CL 70:4

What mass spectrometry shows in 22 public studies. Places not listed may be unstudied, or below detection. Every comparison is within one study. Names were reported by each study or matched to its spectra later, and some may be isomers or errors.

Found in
  Huh-7 Lok cells (Homo sapiens)	2 studies
  kidney (Mus musculus)	2 studies
  retina (Mus musculus)	2 studies
  sciatic nerve (Mus musculus)	2 studies
  liver (Mus musculus)	2 studies
  eggs (Aedes albopictus)	1 study
  Huh7 cells (Homo sapiens)	1 study
  GSC 8-11 cells (Homo sapiens)	1 study
  BT-549 cells (Homo sapiens)	1 study
  RCC4 cells (Homo sapiens)	1 study
  HT-1080 cells (Homo sapiens)	1 study
  blood plasma (Mus musculus)	1 study
  epididymal adipose tissue (Mus musculus)	1 study
  cerebral cortex (Mus musculus)	1 study
  skeletal muscle (Mus musculus)	1 study
  RAW264.7 cells (Mus musculus)	1 study
  inguinal adipose tissue (Mus musculus)	1 study
  perigonadal adipose tissue (Mus musculus)	1 study
  cultured cells (Mycoplasma mycoides)	1 study
  distal colon (Rattus norvegicus)	1 study
  colon (Rattus norvegicus)	1 study
  intestinal neoplasm (Rattus norvegicus)	1 study
  cultured cells (Streptococcus pyogenes)	1 study

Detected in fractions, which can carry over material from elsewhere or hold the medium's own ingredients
  RAW264.7 cells, mitochondria (Mus musculus)	1 study
  RAW264.7 cells, nucleus (Mus musculus)	1 study
  RAW264.7 cells, plasma membrane (Mus musculus)	1 study
  gastrocnemius muscle, mitochondria (Rattus norvegicus)	1 study

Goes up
  high cholesterol/high fat diet vs normal diet, both wild type — thioglycollate-elicited peritoneal macrophages of male mice — 1.5× (n=9)

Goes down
  aged (112 weeks) vs young (8 weeks) — cerebral cortex of male C57BL/6J mice — 1.5× (n=5)